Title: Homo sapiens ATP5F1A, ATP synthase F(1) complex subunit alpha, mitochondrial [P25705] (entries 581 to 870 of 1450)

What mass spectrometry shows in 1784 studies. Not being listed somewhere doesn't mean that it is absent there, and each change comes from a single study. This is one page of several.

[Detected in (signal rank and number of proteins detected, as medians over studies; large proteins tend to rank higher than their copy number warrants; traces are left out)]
myospheres — rank 63 of 2500 (1 study)
pluripotent stem cell-derived neurons — rank 81 of 4100 (1 study)
HFFF-TERT fibroblasts (Homo sapiens with Vaccinia virus) — rank 110 of 6900 (2 studies, 99 to 110)
SeAx cells — rank 75 of 3500 (1 study)
HFFF-TERT fibroblasts — rank 110 of 6900 (2 studies, 95 to 120)
DAOY cells — rank 98 of 5900 (2 studies, 97 to 100)
subplate — rank 37 of 830 (1 study)
oral squamous cell carcinoma tissue — rank 53 of 1700 (1 study)
liver metastasis — rank 110 of 7000 (1 study)
white matter — rank 58 of 2000 (6 studies, 25 to 100)
H1688 cells — rank 60 of 2200 (1 study)
PNT1A cells — rank 94 of 5300 (1 study)
Tig120 fibroblasts — rank 76 of 3500 (1 study)
BT-20 cells — rank 100 of 6000 (2 studies, 67 to 130)
DLD-1 cells — rank 80 of 3800 (9 studies, middle half 65 to 110)
H460 cells — rank 90 of 4800 (2 studies, 21 to 160)
alveolar type 2 epithelial cells — rank 66 of 2600 (1 study)
foreskin fibroblasts — rank 71 of 3000 (3 studies, 63 to 200)
U251 cells — rank 96 of 5400 (3 studies, 62 to 110)
QBI-293 cells — rank 110 of 7000 (1 study)
SUP-T1 cells — rank 68 of 2700 (2 studies, 47 to 89)
stem cell-derived cerebral organoids — rank 98 of 5600 (1 study)
mesangial cells — rank 110 of 6800 (1 study)
143B cells — rank 89 of 4500 (1 study)
mature monocyte-derived dendritic cells (Homo sapiens with human herpesvirus 2) — rank 82 of 3800 (1 study)
OCI cells — rank 71 of 2900 (1 study)
skeletal muscle myotubes — rank 78 of 3400 (2 studies, 69 to 86)
umbilical cord blood — rank 62 of 2200 (1 study)
KG-1a cells — rank 100 of 6000 (1 study)
HaCaT cells — rank 64 of 2300 (10 studies, middle half 58 to 73)
HT-29 cells — rank 110 of 7100 (6 studies, 74 to 150)
MRC-5 cells (Homo sapiens with Simian adenovirus Y25 with Severe acute respiratory syndrome coronavirus 2) — rank 100 of 5900 (1 study)
skeletal muscle organoids — rank 41 of 920 (1 study)
ACH-3P cells — rank 69 of 2600 (1 study)
HFF cells infected with parasites (Toxoplasma gondii with Homo sapiens) — rank 86 of 4000 (1 study)
nasal mucosa — rank 67 of 2400 (2 studies, 63 to 71)
1321N1 cells — rank 140 of 11000 (1 study)
hTERT RPE-1 cells — rank 120 of 7100 (3 studies, 54 to 180)
hematopoietic stem cells — rank 81 of 3500 (1 study)
C-28/I2 cells — rank 85 of 3800 (1 study)
medial ganglionic eminence — rank 38 of 760 (1 study)
BLM cells — rank 120 of 7700 (1 study)
HFFF2 cells — rank 110 of 6700 (1 study)
monocyte-derived dendritic cells — rank 64 of 2100 (1 study)
K029A cells — rank 110 of 6600 (1 study)
decidua — rank 61 of 1900 (1 study)
AC16 cells (Homo sapiens with Severe acute respiratory syndrome coronavirus 2) — rank 93 of 4400 (1 study)
MDA-MB-436 cells — rank 57 of 1600 (1 study)
low-grade serous ovarian cancer cells — rank 82 of 3400 (1 study)
786-O cells — rank 57 of 1600 (3 studies, 23 to 90)
A431/CCKBR cells — rank 84 of 3500 (1 study)
alveoli — rank 53 of 1400 (1 study)
blastocyst — rank 110 of 5800 (1 study)
RPE1 cells — rank 78 of 3000 (6 studies, 36 to 140)
HK-2 cells (Homo sapiens with Severe acute respiratory syndrome coronavirus 2) — rank 94 of 4300 (1 study)
myoblasts (Homo sapiens with Zika virus) — rank 82 of 3300 (1 study)
1BR3-hTERT cells — rank 120 of 7400 (1 study)
myotubes — rank 72 of 2500 (3 studies, 31 to 150)
A549 cells (Homo sapiens with Simian adenovirus Y25 with Severe acute respiratory syndrome coronavirus 2) — rank 120 of 6400 (1 study)
HT-1080 cells — rank 100 of 5000 (5 studies, 18 to 140)
HGEK-16 gingival keratinocytes (Homo sapiens with Aggregatibacter aphrophilus with Aggregatibacter actinomycetemcomitans) — rank 83 of 3300 (1 study)
diffuse intrinsic pontine glioma cells — rank 74 of 2600 (1 study)
KM12L4a cells — rank 110 of 5600 (1 study)
NCI-H1650 cells — rank 84 of 3300 (1 study)
ES-2 cells — rank 100 of 4800 (1 study)
telencephalic organoids — rank 110 of 5900 (1 study)
HGEK-16 gingival keratinocytes (Homo sapiens with Aggregatibacter aphrophilus) — rank 84 of 3300 (1 study)
MKN cells — rank 69 of 2200 (1 study)
germinal vesicle oocytes — rank 110 of 6000 (1 study)
3D bone model — rank 85 of 3300 (1 study)
HGEK-16 gingival keratinocytes — rank 82 of 3100 (1 study)
bile duct — rank 78 of 2800 (2 studies, 21 to 130)
urinary bladder — rank 82 of 3100 (2 studies, 31 to 130)
dorsolateral prefrontal cortex — rank 79 of 2800 (1 study)
iPSC-derived midbrain progenitor cells — rank 120 of 6700 (1 study)
HCC827 cells — rank 100 of 4500 (2 studies, 22 to 180)
striatum — rank 43 of 840 (1 study)
SF188 cells — rank 78 of 2800 (1 study)
luminal progenitor cells — rank 110 of 5800 (1 study)
low-density neutrophils — rank 85 of 3200 (1 study)
SNU-423 cells — rank 120 of 6600 (1 study)
AGS cells — rank 110 of 5300 (3 studies, 98 to 150)
Huh1 cells — rank 120 of 5900 (2 studies, 92 to 140)
naive pluripotent stem cells — rank 99 of 4300 (1 study)
endothelial cells — rank 78 of 2700 (2 studies, 15 to 140)
brain capillary — rank 30 of 390 (1 study)
RPTEC/TERT1 cells — rank 88 of 3300 (2 studies, 82 to 93)
HCC38 cells — rank 47 of 960 (1 study)
HPNE cells — rank 78 of 2600 (2 studies, 56 to 100)
2-cell embryo — rank 120 of 6100 (1 study)
dorsal subventricular zone — rank 43 of 770 (1 study)
subcutaneous adipose tissue — rank 86 of 3100 (4 studies, 45 to 160)
Capan-2 cells — rank 76 of 2400 (3 studies, 43 to 100)
cartilage chondrocytes — rank 86 of 3100 (1 study)
pelvis bone marrow — rank 120 of 5500 (1 study)
glomerulus — rank 64 of 1600 (6 studies, 15 to 93)
HCCLM3 cells — rank 120 of 5800 (1 study)
HLE-B3 cells — rank 110 of 4600 (1 study)
A549 cells (Homo sapiens with Influenza B virus) — rank 120 of 5300 (1 study)
iris — rank 83 of 2800 (1 study)
neurons — rank 120 of 5800 (1 study)
VL-17A cells — rank 120 of 6100 (1 study)
NCH82 cells — rank 81 of 2600 (1 study)
breast — rank 76 of 2300 (6 studies, 44 to 100)
MDA-MB-231 cells — rank 100 of 4100 (40 studies, middle half 66 to 170)
IMR-32 cells — rank 90 of 3200 (1 study)
B cells — rank 86 of 2900 (3 studies, 76 to 89)
HFFF-TERT fibroblasts (Homo sapiens with Human betaherpesvirus 5) — rank 130 of 7000 (2 studies, 82 to 190)
umbilical vein endothelial cells — rank 100 of 4100 (6 studies, 48 to 180)
pelvis — rank 120 of 5400 (1 study)
pancreatic tumor — rank 120 of 5100 (4 studies, 72 to 140)
gastric tumor stroma — rank 64 of 1500 (1 study)
colorectal cancer organoids — rank 110 of 4600 (4 studies, 38 to 220)
endometrial stromal cells — rank 58 of 1300 (1 study)
LPS141 cells — rank 130 of 6600 (1 study)
ECRF24 cells — rank 94 of 3300 (1 study)
A549 cells (Homo sapiens with Severe acute respiratory syndrome coronavirus 2) — rank 100 of 4100 (4 studies, 67 to 160)
HFF-1 cells — rank 110 of 4700 (4 studies, 59 to 200)
cardiac fibroblasts — rank 93 of 3200 (2 studies, 59 to 130)
platelets — rank 92 of 3100 (7 studies, 6 to 120)
HPAF-II cells — rank 86 of 2700 (3 studies, 64 to 490)
skull — rank 110 of 4200 (2 studies, 57 to 160)
Flp-In 293 cells — rank 150 of 7700 (1 study)
HCA2 fibroblasts — rank 74 of 2000 (1 study)
BPH1 cells — rank 67 of 1600 (1 study)
CFPAC-1 cells — rank 79 of 2200 (2 studies, 72 to 86)
iPSC-derived cardiomyocyte differentiation culture — rank 110 of 4400 (1 study)
fibroblastic foci — rank 76 of 2000 (2 studies, 65 to 87)
placenta — rank 68 of 1600 (3 studies, 61 to 140)
PL45 cells — rank 85 of 2500 (1 study)
teratoma — rank 100 of 3400 (1 study)
lung — rank 95 of 3100 (11 studies, middle half 70 to 110)
RC-K8 cells — rank 150 of 7800 (1 study)
A1847 cells — rank 110 of 4400 (1 study)
lateral ganglionic eminence — rank 48 of 770 (1 study)
meibomian gland carcinoma cells — rank 110 of 3800 (1 study)
RCC4 cells — rank 140 of 6300 (1 study)
CHP-212 cells — rank 76 of 1900 (1 study)
ACHN cells — rank 100 of 3400 (1 study)
colon submucosa/wall — rank 97 of 3000 (1 study)
PANC-1 cells — rank 110 of 3800 (10 studies, middle half 95 to 180)
AsPC-1 cells — rank 110 of 4000 (3 studies, 43 to 120)
WM-266-4 cells — rank 89 of 2500 (1 study)
coronary artery smooth muscle cells — rank 110 of 3600 (2 studies, 99 to 120)
BEAS-2B cells — rank 91 of 2500 (3 studies, 42 to 150)
tonsil — rank 110 of 3600 (2 studies, 67 to 150)
double-positive cells — rank 140 of 5800 (1 study)
H226 cells — rank 100 of 3100 (1 study)
head and neck squamous cell carcinoma tumor — rank 180 of 9200 (1 study)
BxPC-3 cells — rank 100 of 2800 (4 studies, 64 to 110)
KGN cells — rank 120 of 4100 (3 studies, 77 to 120)
MRC-5 cells — rank 110 of 3500 (3 studies, 97 to 780)
Huh7 xenograft tumor (Homo sapiens with Mus musculus) — rank 130 of 4400 (1 study)
RD cells (Homo sapiens with Enterovirus A71) — rank 97 of 2600 (1 study)
cytotrophoblast progenitor cells — rank 100 of 2900 (1 study)
dermis — rank 91 of 2300 (3 studies, 63 to 100)
iPSC-derived neural stem cells (Homo sapiens with Zika virus) — rank 74 of 1500 (1 study)
epidermis — rank 73 of 1400 (6 studies, 39 to 100)
SK-HEP-1 cells — rank 120 of 3600 (1 study)
PC-3 and PC-3M cells — rank 99 of 2600 (1 study)
EBC-1 cells — rank 140 of 5000 (2 studies)
intestine — rank 94 of 2400 (2 studies, 7 to 180)
pleura — rank 140 of 5500 (1 study)
lymph node — rank 88 of 2000 (1 study)
frontal lobe — rank 110 of 3000 (1 study)
testicular peritubular cells — rank 100 of 2600 (2 studies, 99 to 100)
OV81.2 cells — rank 170 of 7200 (1 study)
aortic valve — rank 120 of 3800 (1 study)
metastatic tumor — rank 91 of 2100 (1 study)
internal thoracic artery endothelial cells — rank 110 of 3000 (1 study)
LNCaP-abl cells — rank 88 of 1900 (1 study)
SUIT-2 cells — rank 98 of 2300 (2 studies, 74 to 120)
SGBS preadipocytes — rank 100 of 2600 (1 study)
epidermis of skin equivalent — rank 120 of 3700 (1 study)
intervertebral disc — rank 77 of 1400 (1 study)
OECM-1 cells — rank 170 of 6700 (1 study)
blood platelets — rank 100 of 2600 (4 studies, 66 to 150)
H1944 cells — rank 110 of 2700 (1 study)
SNU-387 cells — rank 160 of 6300 (2 studies, 110 to 220)
skull bone marrow — rank 140 of 4300 (1 study)
myoblasts — rank 110 of 2700 (2 studies, 100 to 110)
OCI-AML3 cells — rank 140 of 4300 (3 studies, 46 to 520)
endometrium — rank 130 of 4000 (1 study)
SK-N-BE(2)-C cells — rank 140 of 4700 (1 study)
prostate — rank 100 of 2500 (5 studies, 26 to 120)
olfactory mucosa — rank 120 of 3300 (1 study)
lung microvascular endothelial cells — rank 140 of 4600 (1 study)
oocytes — rank 92 of 1900 (1 study)
HaCaT cells (Homo sapiens with Human alphaherpesvirus 1) — rank 160 of 5800 (1 study)
bone marrow-derived mesenchymal stromal cells — rank 54 of 650 (1 study)
urothelial tumor cells — rank 130 of 3700 (1 study)
A549-ACE2 cells (Homo sapiens with Severe acute respiratory syndrome-related coronavirus) — rank 160 of 5700 (1 study)
medulla oblongata — rank 120 of 2900 (1 study)
pancreatic ductal adenocarcinoma cells — rank 81 of 1400 (1 study)
iPSC-derived neural stem cells (Homo sapiens with Dengue virus) — rank 83 of 1500 (1 study)
visceral adipose tissue — rank 100 of 2300 (3 studies, 89 to 180)
HMC3 cells — rank 190 of 8100 (2 studies, 47 to 340)
SUIT-2.028 cells — rank 90 of 1700 (1 study)
thyroid — rank 95 of 1900 (3 studies, 19 to 110)
BeWo b30 cells — rank 140 of 4000 (1 study)
sonicate fluid — rank 110 of 2700 (1 study)
HPAC cells — rank 110 of 2400 (3 studies, 64 to 200)
bronchial epithelial cells (Homo sapiens with Severe acute respiratory syndrome-related coronavirus) — rank 160 of 5400 (1 study)
naive B cells — rank 95 of 1800 (1 study)
pancreatic stroma — rank 100 of 2000 (1 study)
glomeruli — rank 63 of 790 (5 studies, 33 to 70)
metastatic pancreatic ductal adenocarcinoma tumor — rank 190 of 7000 (1 study)
Huh-7 Lunet cells — rank 120 of 2700 (1 study)
urothelial tumoroids — rank 140 of 3800 (1 study)
A-498 cells — rank 170 of 5300 (2 studies, 160 to 170)
JSQ-3 cells — rank 130 of 3300 (1 study)
vertebra bone marrow — rank 170 of 5400 (1 study)
QH cells — rank 140 of 3500 (1 study)
dental pulp — rank 71 of 870 (1 study)
intracellular in epithelial cells (Pseudomonas aeruginosa with Homo sapiens) — rank 160 of 4200 (1 study)
HCC1937 cells — rank 150 of 4100 (1 study)
bronchial epithelial cells (Homo sapiens with Severe acute respiratory syndrome coronavirus 2) — rank 180 of 5400 (1 study)
iPSC-derived neural stem cells — rank 95 of 1500 (1 study)
skin — rank 100 of 1800 (17 studies, middle half 73 to 130)
MO3.13 cells — rank 110 of 1800 (4 studies, 46 to 280)
carotid atherosclerotic plaque — rank 140 of 3000 (2 studies, 110 to 170)
cerebral arteries — rank 52 of 430 (1 study)
HPDE cells — rank 130 of 2500 (1 study)
H1792 cells — rank 140 of 2900 (1 study)
adipose-derived stem cells — rank 140 of 3100 (1 study)
neuroblastoma cells — rank 100 of 1600 (3 studies, 100 to 130)
mitral valve — rank 110 of 1900 (2 studies, 78 to 150)
HFF-1 cells (Homo sapiens with Monkeypox virus) — rank 140 of 3000 (1 study)
coronary artery — rank 79 of 880 (1 study)
inner foreskin — rank 65 of 580 (1 study)
NCM460 cells — rank 100 of 1300 (1 study)
anus — rank 140 of 2600 (1 study)
T-ALL cells — rank 130 of 2100 (1 study)
SQ20B cells — rank 160 of 3200 (1 study)
medulla-derived Silk-Ovarioids — rank 68 of 580 (1 study)
H1975 cells — rank 160 of 3000 (1 study)
cortex-derived Silk-Ovarioids — rank 68 of 580 (1 study)
fibroblasts (Homo sapiens with Murine respirovirus) — rank 240 of 7300 (1 study)
hair shaft — rank 60 of 440 (3 studies, 57 to 100)
differentiated SH-SY5Y cells — rank 100 of 1300 (1 study)
outer foreskin — rank 71 of 600 (1 study)
Kasumi-1 cells — rank 200 of 4500 (3 studies, 32 to 330)
palmar fascia — rank 38 of 160 (1 study)
ovary — rank 180 of 3600 (2 studies, 110 to 250)
pancreatic tumor stroma — rank 130 of 1900 (1 study)
MSTO-211H spheroids — rank 58 of 360 (1 study)
appendix — rank 140 of 2000 (1 study)
RT-112 cells — rank 160 of 2600 (2 studies, 38 to 280)
SEM cells — rank 280 of 8100 (1 study)
SK-BR-3 cells — rank 240 of 5600 (3 studies, 110 to 290)
infrarenal aorta — rank 150 of 2300 (1 study)
Caki-2 cells — rank 150 of 2100 (2 studies, 140 to 160)
HEK293T cells (Homo sapiens with Severe acute respiratory syndrome coronavirus 2) — rank 240 of 5200 (1 study)
articular cartilage — rank 82 of 630 (3 studies, 60 to 130)
jaw bone — rank 45 of 190 (1 study)
amnion — rank 150 of 2100 (1 study)
sural nerve — rank 100 of 920 (1 study)
NCI-H1568 cells — rank 280 of 7200 (1 study)
mammary gland — rank 100 of 950 (1 study)
peripheral nerve — rank 72 of 450 (1 study)
LOUCY cells — rank 210 of 3600 (1 study)
uterosacral ligament — rank 100 of 870 (1 study)
HMEC-1 cells — rank 200 of 3300 (1 study)
lens capsule — rank 92 of 680 (2 studies, 73 to 110)
kidney stone — rank 71 of 400 (1 study)
OVCAR-8 cells — rank 280 of 6000 (3 studies, 250 to 290)
endometrial organoids — rank 120 of 1100 (1 study)
blood neutrophils — rank 220 of 3500 (10 studies, middle half 170 to 250)
vestibular schwannoma — rank 87 of 530 (1 study)
dental calculus — rank 24 of 40 (1 study)
Panc 10.05 cells — rank 280 of 5500 (1 study)
ABC-1 cells — rank 220 of 3300 (1 study)
circulating osteoprogenitor cells — rank 200 of 2900 (1 study)
gingiva — rank 140 of 1400 (1 study)
articular chondrocytes — rank 240 of 4000 (2 studies, 180 to 310)
spleen — rank 220 of 3200 (1 study)
SW1990 cells — rank 330 of 7000 (1 study)
hippocampal graft (Homo sapiens with Mus musculus) — rank 340 of 7600 (1 study)
NBL-S cells — rank 250 of 3900 (1 study)
SiHa cells — rank 150 of 1400 (1 study)
SCC61 cells — rank 230 of 3300 (1 study)
kidney organoids — rank 250 of 3800 (2 studies, 76 to 420)
cervix — rank 86 of 460 (1 study)
lymphoma cell lines — rank 380 of 9100 (1 study)
OCI-AML2 cells — rank 290 of 5200 (2 studies, 54 to 530)
SW480 and SW620 cells — rank 240 of 3700 (1 study)
MCF7-TR cells — rank 140 of 1300 (1 study)
triple-negative breast cancer cells — rank 200 of 2300 (1 study)
neutrophils — rank 230 of 2900 (5 studies, 190 to 490)
epiretinal membrane — rank 150 of 1200 (1 study)